# Candida albicans Tyrosine protein phosphatase (PTP3)

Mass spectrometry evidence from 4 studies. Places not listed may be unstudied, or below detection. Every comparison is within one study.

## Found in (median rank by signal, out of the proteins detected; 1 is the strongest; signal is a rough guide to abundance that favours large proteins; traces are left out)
* bone marrow-derived macrophages (Mus musculus with Candida albicans)	#1300 of 9300 (1 study)
* cultured cells	#1500 of 3600 (3 studies, 1300 to 2300)

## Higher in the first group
* Candida albicans SC5314 cells; Lee medium vs YNB minimal medium: 5.6× (n=4)
* Candida albicans SC5314 cells; Spider medium vs YNB minimal medium: 2.8× (n=4)